PRXL2A – Peroxiredoxin-like 2A, Bos taurus

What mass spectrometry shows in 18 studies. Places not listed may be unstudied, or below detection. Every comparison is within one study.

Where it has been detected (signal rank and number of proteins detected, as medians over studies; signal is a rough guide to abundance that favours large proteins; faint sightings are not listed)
embryo: rank 230 of 1700 (1 study)
8-12 cell embryo: rank 230 of 1600 (1 study)
4-6 cell embryo: rank 270 of 1600 (1 study)
blastocyst: rank 500 of 2000 (1 study)
kidney: rank 860 of 5200 (1 study)
testis: rank 1000 of 4400 (1 study)
arcuate nucleus: rank 1100 of 4300 (1 study)
cerebral cortex: rank 720 of 1200 (1 study)
soft palate epithelial cells (Bos taurus with Foot-and-mouth disease virus): rank 1100 of 2400 (1 study)
sperm: rank 1300 of 2500 (1 study)
rumen epithelium: rank 1600 of 3000 (1 study)
submandibular gland: rank 1700 of 3100 (1 study)
granulosa cells: rank 2400 of 4100 (1 study)
anterior pituitary: rank 2600 of 3800 (1 study)

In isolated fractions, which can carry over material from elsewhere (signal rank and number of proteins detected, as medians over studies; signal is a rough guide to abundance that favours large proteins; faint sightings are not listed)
uterine fluid, extracellular vesicles: rank 140 of 2100 (1 study)
rod outer segments, membranes: rank 520 of 2900 (1 study)
heart, mitochondria: rank 1000 of 3500 (1 study)

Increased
conventional differentiation medium vs undifferentiated myoblasts in myoblast medium [primary bovine myoblast lines derived from skeletal muscle and expanded in culture]: 1.9× (n=2)

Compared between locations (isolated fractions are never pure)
endometrium vs oviduct [Bos taurus decellularized extracellular matrix]: 3.2× lower (n=10)
outer cortex region 1 vs outer cortex region 2 [insoluble fraction of lens cortex fiber cells from bovine lenses]: 1.9× higher (n=4)